== Macaca mulatta 10-formyltetrahydrofolate dehydrogenase (ALDH1L1) [A0A1D5QNH6] ==

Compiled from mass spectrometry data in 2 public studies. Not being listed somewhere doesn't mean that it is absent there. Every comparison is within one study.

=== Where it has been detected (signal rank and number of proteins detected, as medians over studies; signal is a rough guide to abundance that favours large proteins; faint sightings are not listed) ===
- liver — #110 of 4900 (1 study)
- duodenum — #140 of 5900 (1 study)
- ovary — #180 of 4400 (1 study)
- fallopian tube — #240 of 6400 (1 study)
- kidney — #250 of 5900 (1 study)
- cecum — #280 of 6500 (1 study)
- pancreas — #340 of 5300 (1 study)
- lung — #450 of 6200 (1 study)
- skeletal muscle — #390 of 2000 (1 study)
- thymus — #820 of 6800 (1 study)
- adrenal gland — #1100 of 7100 (1 study)
- primary visual cortex — #460 of 1200 (1 study)
- frontal pole — #1100 of 6000 (1 study)
- superior temporal gyrus — #1100 of 6000 (1 study)
- entorhinal cortex — #550 of 1300 (1 study)
- aortic arch — #1300 of 4800 (1 study)
- heart — #1100 of 3300 (1 study)
- supramarginal gyrus — #1800 of 6200 (1 study)
- skin of back — #1700 of 5300 (1 study)
- thyroid gland — #1600 of 5000 (1 study)
- hippocampus — #1900 of 5800 (1 study)
- hypothalamus — #2000 of 6100 (1 study)
- pituitary gland — #2300 of 7200 (1 study)
- facial skin — #1600 of 3400 (1 study)
- ileocecum — #2100 of 5300 (1 study)
- carotid artery — #2100 of 4500 (1 study)
- stomach — #3100 of 6600 (1 study)